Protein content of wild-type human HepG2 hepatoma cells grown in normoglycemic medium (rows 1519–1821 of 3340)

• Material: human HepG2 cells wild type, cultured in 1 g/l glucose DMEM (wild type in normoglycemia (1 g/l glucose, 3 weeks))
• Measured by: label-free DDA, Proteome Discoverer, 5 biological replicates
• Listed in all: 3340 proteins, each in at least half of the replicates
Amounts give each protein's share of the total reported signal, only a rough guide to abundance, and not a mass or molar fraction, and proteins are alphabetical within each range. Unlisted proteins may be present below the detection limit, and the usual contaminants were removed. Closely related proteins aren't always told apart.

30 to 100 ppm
symbol,accession,description
AARS2,Q5JTZ9,"Alanine--tRNA ligase, mitochondrial"
ABHD11,Q8NFV4,sn-1-specific diacylglycerol lipase ABHD11
ABHD14B,Q96IU4,Putative protein-lysine deacylase ABHD14B
ACOT9,Q9Y305,"Acyl-coenzyme A thioesterase 9, mitochondrial"
ACOX2,Q99424,Peroxisomal acyl-coenzyme A oxidase 2
ADD1,P35611,Alpha-adducin
ADH6,P28332,Alcohol dehydrogenase 6
ADPRS,Q9NX46,ADP-ribosylhydrolase ARH3
AGFG1,P52594,Arf-GAP domain and FG repeat-containing protein 1
AGFG2,O95081,Arf-GAP domain and FG repeat-containing protein 2
AIMP2,Q13155,Aminoacyl tRNA synthase complex-interacting multifunctional protein 2
AJUBA,Q96IF1,LIM domain-containing protein ajuba
ALG1,Q9BT22,Chitobiosyldiphosphodolichol beta-mannosyltransferase
AP1M1,Q9BXS5,AP-1 complex subunit mu-1
APLP2,Q06481,Amyloid beta precursor like protein 2
ARFGAP3,Q9NP61,ADP-ribosylation factor GTPase-activating protein 3
ARHGAP1,Q07960,Rho GTPase-activating protein 1
ASRGL1,Q7L266,Isoaspartyl peptidase/L-asparaginase
ASS1,P00966,Argininosuccinate synthase
ATAD3B,Q5T9A4,ATPase family AAA domain-containing protein 3B
ATP5F1D,P30049,"ATP synthase F(1) complex subunit delta, mitochondrial"
AUH,Q13825,"Methylglutaconyl-CoA hydratase, mitochondrial"
AUP1,Q9Y679,Lipid droplet-regulating VLDL assembly factor AUP1
BCAT1,P54687,"Branched-chain-amino-acid aminotransferase, cytosolic"
BRIX1,Q8TDN6,Ribosome biogenesis protein BRX1 homolog
BYSL,Q13895,Bystin
C11orf54,Q9H0W9,Ester hydrolase C11orf54
CAPN7,Q9Y6W3,Calpain-7
CHRAC1,Q9NRG0,Chromatin accessibility complex protein 1
CHTOP,Q9Y3Y2,Chromatin target of PRMT1 protein
CISD1,Q9NZ45,CDGSH iron-sulfur domain-containing protein 1
CLGN,O14967,Calmegin
CLNS1A,P54105,Methylosome subunit pICln
CLPP,Q16740,"ATP-dependent Clp protease proteolytic subunit, mitochondrial"
CLTA,P09496,Clathrin light chain A
CNN2,Q99439,Calponin-2
COPS2,P61201,COP9 signalosome complex subunit 2
COPS8,Q99627,COP9 signalosome complex subunit 8
COPZ1,P61923,Coatomer subunit zeta-1
COQ8A,Q8NI60,"Atypical kinase COQ8A, mitochondrial"
CPSF2,Q9P2I0,Cleavage and polyadenylation specificity factor subunit 2
CRELD1,Q96HD1,Protein disulfide isomerase CRELD1
CRK,P46108,Adapter molecule crk
CRTAP,O75718,Cartilage-associated protein
CSTB,P04080,Cystatin-B
CTNNA1,P35221,Catenin alpha-1
CTSL,P07711,Procathepsin L
CUTA,O60888,Protein CutA
D2HGDH,Q8N465,"D-2-hydroxyglutarate dehydrogenase, mitochondrial"
DAG1,Q14118,Dystroglycan 1
DCTN1,Q14203,Dynactin subunit 1
DHFR,P00374,Dihydrofolate reductase
DHRS4,Q9BTZ2,Dehydrogenase/reductase SDR family member 4
DHX30,Q7L2E3,ATP-dependent RNA helicase DHX30
DNAJA2,O60884,DnaJ homolog subfamily A member 2
DNAJC11,Q9NVH1,DnaJ homolog subfamily C member 11
DNM1L,O00429,Dynamin-1-like protein
DNTTIP2,Q5QJE6,Deoxynucleotidyltransferase terminal-interacting protein 2
DPP4,P27487,Dipeptidyl peptidase 4
ECPAS,Q5VYK3,Proteasome adapter and scaffold protein ECM29
EIF1AX,P47813,"Eukaryotic translation initiation factor 1A, X-chromosomal"
EIF4A2,Q14240,Eukaryotic initiation factor 4A-II
EIF5B,O60841,Eukaryotic translation initiation factor 5B
EMC1,Q8N766,ER membrane protein complex subunit 1
EMC2,Q15006,ER membrane protein complex subunit 2
EMD,P50402,Emerin
EPHX2,P34913,Bifunctional epoxide hydrolase 2
EPS15L1,Q9UBC2,Epidermal growth factor receptor substrate 15-like 1
ERMP1,Q7Z2K6,Endoplasmic reticulum metallopeptidase 1
ERO1A,Q96HE7,ERO1-like protein alpha
FAM120A,Q9NZB2,Constitutive coactivator of PPAR-gamma-like protein 1
FDX1,P10109,"Adrenodoxin, mitochondrial"
FN3K,Q9H479,Fructosamine-3-kinase
FSCN1,Q16658,Fascin
GAS2,O43903,Growth arrest-specific protein 2
GBE1,Q04446,"1,4-alpha-glucan-branching enzyme"
GLRX3,O76003,Glutaredoxin-3
GLRX5,Q86SX6,"Glutaredoxin-related protein 5, mitochondrial"
GNA13,Q14344,Guanine nucleotide-binding protein subunit alpha-13
GOLGB1,Q14789,Golgin subfamily B member 1
GOSR1,O95249,Golgi SNAP receptor complex member 1
GTPBP4,Q9BZE4,GTP-binding protein 4
HAX1,O00165,HCLS1-associated protein X-1
HM13,Q8TCT9,Signal peptide peptidase
HTRA2,O43464,"Serine protease HTRA2, mitochondrial"
IMP4,Q96G21,U3 small nucleolar ribonucleoprotein protein IMP4
INHBE,P58166,Inhibin beta E chain
IRF2BP1,Q8IU81,Interferon regulatory factor 2-binding protein 1
ITGA2,P17301,Integrin alpha-2
KPNA6,O60684,Importin subunit alpha-7
KYNU,Q16719,Kynureninase
LAMB1,P07942,Laminin subunit beta-1
LAMB2,P55268,Laminin subunit beta-2
LAPTM4A,Q15012,Lysosomal-associated transmembrane protein 4A
LARP4,Q71RC2,La-related protein 4
LEMD3,Q9Y2U8,Inner nuclear membrane protein Man1
LNPK,Q9C0E8,Endoplasmic reticulum junction formation protein lunapark
LRBA,P50851,Lipopolysaccharide-responsive and beige-like anchor protein
LRRC1,Q9BTT6,Leucine-rich repeat-containing protein 1
LSM3,P62310,U6 snRNA-associated Sm-like protein LSm3
MACROH2A2,Q9P0M6,Core histone macro-H2A.2
MCRS1,Q96EZ8,Microspherule protein 1
MFAP1,P55081,Microfibrillar-associated protein 1
MGME1,Q9BQP7,Mitochondrial genome maintenance exonuclease 1
MIA2,Q96PC5,Melanoma inhibitory activity protein 2
MORC2,Q9Y6X9,ATPase MORC2
MPC2,O95563,Mitochondrial pyruvate carrier 2
MRE11,P49959,Double-strand break repair protein MRE11
MRPL3,P09001,Large ribosomal subunit protein uL3m
MRPL41,Q8IXM3,Large ribosomal subunit protein mL41
MRPL48,Q96GC5,Large ribosomal subunit protein mL48
MRPS16,Q9Y3D3,Small ribosomal subunit protein bS16m
MRPS2,Q9Y399,Small ribosomal subunit protein uS2m
MRPS33,Q9Y291,Small ribosomal subunit protein mS33
MRPS7,Q9Y2R9,Small ribosomal subunit protein uS7m
MVP,Q14764,Major vault protein
NAPA,P54920,Alpha-soluble NSF attachment protein
NCEH1,Q6PIU2,Neutral cholesterol ester hydrolase 1
NDUFA10,O95299,"NADH dehydrogenase [ubiquinone] 1 alpha subcomplex subunit 10, mitochondrial"
NDUFA5,Q16718,NADH dehydrogenase [ubiquinone] 1 alpha subcomplex subunit 5
NDUFA9,Q16795,"NADH dehydrogenase [ubiquinone] 1 alpha subcomplex subunit 9, mitochondrial"
NDUFB6,O95139,NADH dehydrogenase [ubiquinone] 1 beta subcomplex subunit 6
NENF,Q9UMX5,Neudesin
NOB1,Q9ULX3,RNA-binding protein NOB1
NOC4L,Q9BVI4,Nucleolar complex protein 4 homolog
NOP9,Q86U38,Nucleolar protein 9
NPTN,Q9Y639,Neuroplastin
NQO2,P16083,Ribosyldihydronicotinamide dehydrogenase [quinone]
NUP50,Q9UKX7,Nuclear pore complex protein Nup50
OPA1,O60313,"Dynamin-like GTPase OPA1, mitochondrial"
OTUB1,Q96FW1,Ubiquitin thioesterase OTUB1
PAWR,Q96IZ0,PRKC apoptosis WT1 regulator protein
PBDC1,Q9BVG4,Protein PBDC1
PDE12,Q6L8Q7,"2',5'-phosphodiesterase 12"
PDZK1,Q5T2W1,Na(+)/H(+) exchange regulatory cofactor NHE-RF3
PFDN4,Q9NQP4,Prefoldin subunit 4
PIP4K2A,P48426,Phosphatidylinositol 5-phosphate 4-kinase type-2 alpha
PITPNB,P48739,Phosphatidylinositol transfer protein beta isoform
POLR2C,P19387,DNA-directed RNA polymerase II subunit RPB3
POLR2E,P19388,"DNA-directed RNA polymerases I, II, and III subunit RPABC1"
PPIL1,Q9Y3C6,Peptidyl-prolyl cis-trans isomerase-like 1
PPP1R7,Q15435,Protein phosphatase 1 regulatory subunit 7
PRKRA,O75569,Interferon-inducible double-stranded RNA-dependent protein kinase activator A
PRRC1,Q96M27,Protein PRRC1
PSIP1,O75475,PC4 and SFRS1-interacting protein
PSMB5,P28074,Proteasome subunit beta type-5
PSMD4,P55036,26S proteasome non-ATPase regulatory subunit 4
PSMD9,O00233,26S proteasome non-ATPase regulatory subunit 9
PUM1,Q14671,Pumilio homolog 1
PURA,Q00577,Transcriptional activator protein Pur-alpha
PUS1,Q9Y606,Pseudouridylate synthase 1 homolog
QNG1,Q5T6V5,Queuosine 5'-phosphate N-glycosylase/hydrolase
QPCTL,Q9NXS2,Glutaminyl-peptide cyclotransferase-like protein
RAB11B,Q15907,Ras-related protein Rab-11B
RAB18,Q9NP72,Ras-related protein Rab-18
RAD50,Q92878,DNA repair protein RAD50
RBM15,Q96T37,RNA-binding protein 15
RBM6,P78332,RNA-binding protein 6
RDH13,Q8NBN7,Retinol dehydrogenase 13
RER1,O15258,Protein RER1
RETREG3,Q86VR2,Reticulophagy regulator 3
RIOX1,Q9H6W3,Ribosomal oxygenase 1
RNPEP,Q9H4A4,Aminopeptidase B
RPA1,P27694,Replication protein A 70 kDa DNA-binding subunit
RPL37A,P61513,Large ribosomal subunit protein eL43
RPS26,P62854,Small ribosomal subunit protein eS26
RPS27,P42677,Small ribosomal subunit protein eS27
RRP12,Q5JTH9,RRP12-like protein
RRP15,Q9Y3B9,RRP15-like protein
SAP18,O00422,Histone deacetylase complex subunit SAP18
SCAF11,Q99590,Protein SCAF11
SEC24D,O94855,Protein transport protein Sec24D
SEC62,Q99442,Translocation protein SEC62
SEC63,Q9UGP8,Translocation protein SEC63 homolog
SEPHS1,P49903,"Selenide, water dikinase 1"
SEPTIN7,Q16181,Septin-7
SFXN2,Q96NB2,Sideroflexin-2
SFXN3,Q9BWM7,Sideroflexin-3
SH3GLB1,Q9Y371,Endophilin-B1
SHTN1,A0MZ66,Shootin-1
SIRT5,Q9NXA8,"NAD-dependent protein deacylase sirtuin-5, mitochondrial"
SLC25A4,P12235,ADP/ATP translocase 1
SLC39A4,Q6P5W5,Zinc transporter ZIP4
SMN1,Q16637,Survival motor neuron protein
SORBS2,O94875,Sorbin and SH3 domain-containing protein 2
SRP72,O76094,Signal recognition particle subunit SRP72
STARD10,Q9Y365,START domain-containing protein 10
STAT3,P40763,Signal transducer and activator of transcription 3
STT3B,Q8TCJ2,Dolichyl-diphosphooligosaccharide--protein glycosyltransferase subunit STT3B
STXBP3,O00186,Syntaxin-binding protein 3
TAF7,Q15545,Transcription initiation factor TFIID subunit 7
TBC1D5,Q92609,TBC1 domain family member 5
TFAM,Q00059,"Transcription factor A, mitochondrial"
THOC1,Q96FV9,THO complex subunit 1
TIAL1,Q01085,Nucleolysin TIAR
TMT1A,Q9H8H3,Thiol S-methyltransferase TMT1A
TNFRSF10B,O14763,Tumor necrosis factor receptor superfamily member 10B
TOLLIP,Q9H0E2,Toll-interacting protein
TOP1,P11387,DNA topoisomerase 1
TRIM71,Q2Q1W2,E3 ubiquitin-protein ligase TRIM71
TSN,Q15631,Translin
UBA6,A0AVT1,Ubiquitin-like modifier-activating enzyme 6
UBIAD1,Q9Y5Z9,UbiA prenyltransferase domain-containing protein 1
UBTF,P17480,Nucleolar transcription factor 1
UFL1,O94874,E3 UFM1-protein ligase 1
VARS2,Q5ST30,"Valine--tRNA ligase, mitochondrial"
VPS4B,O75351,Vacuolar protein sorting-associated protein 4B
VWA8,A3KMH1,von Willebrand factor A domain-containing protein 8
WBP11,Q9Y2W2,WW domain-binding protein 11
WDR36,Q8NI36,WD repeat-containing protein 36
YBX3,P16989,Y-box-binding protein 3
ZMPSTE24,O75844,CAAX prenyl protease 1 homolog
ZRANB2,O95218,Zinc finger Ran-binding domain-containing protein 2

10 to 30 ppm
gene,accession,description
AAK1,Q2M2I8,AP2-associated protein kinase 1
ABHD12,Q8N2K0,Lysophosphatidylserine lipase ABHD12
ACO1,P21399,Cytoplasmic aconitate hydratase
ADD3,Q9UEY8,Gamma-adducin
ADK,P55263,Adenosine kinase
AKT1S1,Q96B36,Proline-rich AKT1 substrate 1
AP3B1,O00203,AP-3 complex subunit beta-1
APOL2,Q9BQE5,Apolipoprotein L2
APOOL,Q6UXV4,MICOS complex subunit MIC27
ARHGAP17,Q68EM7,Rho GTPase-activating protein 17
BAG6,P46379,Large proline-rich protein BAG6
BZW1,Q7L1Q6,eIF5-mimic protein 2
CDC73,Q6P1J9,Parafibromin
CERS2,Q96G23,Ceramide synthase 2
CHERP,Q8IWX8,Calcium homeostasis endoplasmic reticulum protein
CLYBL,Q8N0X4,"Citramalyl-CoA lyase, mitochondrial"
COG3,Q96JB2,Conserved oligomeric Golgi complex subunit 3
COX7A2L,O14548,"Cytochrome c oxidase subunit 7A2-like, mitochondrial"
CRELD2,Q6UXH1,Protein disulfide isomerase CRELD2
CSDE1,O75534,Cold shock domain-containing protein E1
CSRP1,P21291,Cysteine and glycine-rich protein 1
CYP2W1,Q8TAV3,Cytochrome P450 2W1
DCAF13,Q9NV06,DDB1- and CUL4-associated factor 13
DCAKD,Q8WVC6,Dephospho-CoA kinase domain-containing protein
DDX39A,O00148,ATP-dependent RNA helicase DDX39A
DNPH1,O43598,5-hydroxymethyl-dUMP N-hydrolase
DPF2,Q92785,Zinc finger protein ubi-d4
DPM1,O60762,Dolichol-phosphate mannosyltransferase subunit 1
EIF3H,O15372,Eukaryotic translation initiation factor 3 subunit H
EIF3M,Q7L2H7,Eukaryotic translation initiation factor 3 subunit M
EPCAM,P16422,Epithelial cell adhesion molecule
FASTKD2,Q9NYY8,"FAST kinase domain-containing protein 2, mitochondrial"
FKBP10,Q96AY3,Peptidyl-prolyl cis-trans isomerase FKBP10
FOXRED1,Q96CU9,FAD-dependent oxidoreductase domain-containing protein 1
GALNT2,Q10471,Polypeptide N-acetylgalactosaminyltransferase 2
GMPPA,Q96IJ6,Mannose-1-phosphate guanylyltransferase regulatory subunit alpha
GNB1,P62873,Guanine nucleotide-binding protein G(I)/G(S)/G(T) subunit beta-1
GSN,P06396,Gelsolin
GTF3C1,Q12789,General transcription factor 3C polypeptide 1
H2AX,P16104,Histone H2AX
ILVBL,A1L0T0,2-hydroxyacyl-CoA lyase 2
IRF2BP2,Q7Z5L9,Interferon regulatory factor 2-binding protein 2
ISCU,Q9H1K1,Iron-sulfur cluster assembly enzyme ISCU
JAG1,P78504,Protein jagged-1
LUZP1,Q86V48,Leucine zipper protein 1
MAGT1,Q9H0U3,Dolichyl-diphosphooligosaccharide--protein glycosyltransferase subunit MAGT1
MMAB,Q96EY8,Corrinoid adenosyltransferase MMAB
MRPL50,Q8N5N7,Large ribosomal subunit protein mL50
MRPL55,Q7Z7F7,Large ribosomal subunit protein mL55
MSH6,P52701,DNA mismatch repair protein Msh6
NAPG,Q99747,Gamma-soluble NSF attachment protein
NDUFA4,O00483,Cytochrome c oxidase subunit NDUFA4
NFU1,Q9UMS0,"NFU1 iron-sulfur cluster scaffold homolog, mitochondrial"
NOMO2,Q5JPE7,BOS complex subunit NOMO2
POFUT1,Q9H488,GDP-fucose protein O-fucosyltransferase 1
POLDIP2,Q9Y2S7,Polymerase delta-interacting protein 2
PPM1B,O75688,Protein phosphatase 1B
PPP1R14B,Q96C90,Protein phosphatase 1 regulatory subunit 14B
PSMB7,Q99436,Proteasome subunit beta type-7
PSME3,P61289,Proteasome activator complex subunit 3
RBM42,Q9BTD8,RNA-binding protein 42
RPIA,P49247,Ribose-5-phosphate isomerase
RPL30,P62888,Large ribosomal subunit protein eL30
RSL24D1,Q9UHA3,Probable ribosome biogenesis protein RLP24
SACM1L,Q9NTJ5,Phosphatidylinositol-3-phosphatase SAC1
SAE1,Q9UBE0,SUMO-activating enzyme subunit 1
SEPHS2,Q99611,"Selenide, water dikinase 2"
SMNDC1,O75940,Survival of motor neuron-related-splicing factor 30
SNRPF,P62306,Small nuclear ribonucleoprotein F
SSR1,P43307,Translocon-associated protein subunit alpha
SSR4,P51571,Translocon-associated protein subunit delta
STEAP3,Q658P3,Metalloreductase STEAP3
STK26,Q9P289,Serine/threonine-protein kinase 26
SUOX,P51687,"Sulfite oxidase, mitochondrial"
SUPT6H,Q7KZ85,Transcription elongation factor SPT6
SUPV3L1,Q8IYB8,"ATP-dependent RNA helicase SUPV3L1, mitochondrial"
TAF4,O00268,Transcription initiation factor TFIID subunit 4
TBL3,Q12788,Transducin beta-like protein 3
THOC2,Q8NI27,THO complex subunit 2
TIA1,P31483,Cytotoxic granule associated RNA binding protein TIA1
TIMM9,Q9Y5J7,Mitochondrial import inner membrane translocase subunit Tim9
TM9SF1,O15321,Transmembrane 9 superfamily member 1
TXNRD2,Q9NNW7,"Thioredoxin reductase 2, mitochondrial"
USP10,Q14694,Ubiquitin carboxyl-terminal hydrolase 10
VAMP3,Q15836,Vesicle-associated membrane protein 3
VPS26A,O75436,Vacuolar protein sorting-associated protein 26A
WDR77,Q9BQA1,Methylosome protein WDR77
WIPF2,Q8TF74,WAS/WASL-interacting protein family member 2
XAB2,Q9HCS7,Pre-mRNA-splicing factor SYF1
ZC3H11A,O75152,Zinc finger CCCH domain-containing protein 11A